PDZ domain-containing protein (A0A286XGX3), Cavia porcellus

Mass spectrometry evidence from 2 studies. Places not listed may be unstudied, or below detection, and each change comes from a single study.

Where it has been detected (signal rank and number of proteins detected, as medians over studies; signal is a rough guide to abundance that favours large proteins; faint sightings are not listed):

- cochlea: #820 of 1300 (1 study)
- sclera: #2600 of 6100 (1 study)
- choroid: #2900 of 6700 (1 study)